== Cell adhesion molecule 2 (CADM2), Macaca mulatta ==

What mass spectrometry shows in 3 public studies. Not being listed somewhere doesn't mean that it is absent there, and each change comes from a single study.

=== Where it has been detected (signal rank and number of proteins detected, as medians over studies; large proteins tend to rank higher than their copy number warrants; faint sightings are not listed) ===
- supramarginal gyrus  #200 of 6200 (1 study)
- superior temporal gyrus  #210 of 6000 (1 study)
- frontal pole  #240 of 6000 (1 study)
- hippocampus  #310 of 5800 (1 study)
- hypothalamus  #360 of 6100 (1 study)
- primary visual cortex  #220 of 1200 (1 study)
- entorhinal cortex  #240 of 1300 (1 study)
- dorsolateral prefrontal cortex  #280 of 1100 (1 study)
- cerebrospinal fluid  #380 of 750 (1 study)
- pituitary gland  #2100 of 7200 (1 study)
- adrenal gland  #4100 of 7100 (1 study)